# Arabidopsis thaliana Uncharacterized protein At2g42710 (At2g42710)

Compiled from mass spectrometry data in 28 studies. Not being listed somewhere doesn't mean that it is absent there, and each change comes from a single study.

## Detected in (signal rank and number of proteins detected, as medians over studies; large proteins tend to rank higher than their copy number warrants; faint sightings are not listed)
- mature pollen; no. 860 of 3700 (1 study)
- cell suspension culture; no. 1300 of 4800 (1 study)
- cultured cells; no. 1500 of 3500 (3 studies, 1000 to 2900)
- whole plant; no. 2100 of 4900 (3 studies, 2000 to 3000)
- shoot; no. 2100 of 4800 (2 studies, 750 to 3400)
- root; no. 2900 of 7100 (4 studies, 2000 to 3500)
- seedling; no. 3000 of 6000 (6 studies, 2200 to 3800)
- leaf; no. 2900 of 4300 (1 study)
- seed; no. 4300 of 7800 (1 study)

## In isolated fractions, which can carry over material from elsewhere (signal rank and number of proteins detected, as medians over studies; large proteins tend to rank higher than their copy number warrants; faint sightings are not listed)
- cultured cells, clathrin-coated vesicles; no. 500 of 3400 (1 study)
- seed, monosomes; no. 860 of 6300 (1 study)
- cell suspension culture, soluble fraction; no. 950 of 6000 (1 study)

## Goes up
- ciaf1-1 mutant vs wild type Col-0, in leaves of mature rosette of Arabidopsis thaliana: 1.5-fold (n=2)
- imbibed (48 h) vs after-ripened seeds, monosomal fraction, in seeds of Arabidopsis thaliana accession Col-0: 3.6-fold (n=3)
- imbibed (48 h) vs freshly harvested seeds, polysomal fraction, in seeds of Arabidopsis thaliana accession Col-0: 3.1-fold (n=3)

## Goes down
- Cvi-0 vs Col-0, imbibed seeds, monosomal fraction, in seeds of Arabidopsis thaliana accession Cvi-0 vs seeds of Arabidopsis thaliana accession Col-0: 15-fold (n=3)
- Cvi-0 vs Col-0, imbibed seeds, polysomal fraction, in seeds of Arabidopsis thaliana accession Cvi-0 vs seeds of Arabidopsis thaliana accession Col-0: 3.1-fold (n=3)
- 24 h white light vs 0 h (etiolated), in whole seedlings of Arabidopsis thaliana Col-0 grown 3 days in the dark: 2-fold (n=3)

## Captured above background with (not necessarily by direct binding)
- IMTACT affinity-purified vs crude mitochondrial fraction, flower buds, in mitochondria from flower buds of Arabidopsis thaliana expressing the IMTACT construct: 2.1-fold (n=4)
- mtIF3-HA pull-down vs wild-type control pull-down, in anti-HA pull-downs from mitochondria purified from Arabidopsis thaliana: 5-fold (n=2)
- mRACE pull-down of MTF-labelled mitochondria vs wild-type negative control, seedlings, in mRACE affinity purifications from seedlings of Arabidopsis thaliana: 3.5-fold (n=4)
- TurboID-ROP6 pull-down vs TurboID-YFP alone, both IAA-treated, in streptavidin pull-downs from 7-day-old Arabidopsis thaliana seedlings expressing TurboID-Venus-ROP6 vs streptavidin pull-downs from 7-day-old Arabidopsis thaliana seedlings expressing TurboID-YFP: 4.9-fold (n=3)